== Zea mays LOC100286087, Isoamyl acetate-hydrolyzing esterase ==

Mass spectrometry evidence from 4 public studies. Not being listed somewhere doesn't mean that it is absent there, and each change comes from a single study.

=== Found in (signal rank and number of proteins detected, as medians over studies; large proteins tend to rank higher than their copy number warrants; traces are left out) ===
- root; #300 of 2200 (3 studies, 290 to 2000)
- leaf; #470 of 1600 (2 studies, 470 to 480)

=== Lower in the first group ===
- PEG osmotic stress vs control in sensitive line, in leaves of popcorn maize seedlings of the osmotic-sensitive inbred line 1877-3: 1.6x (n=3)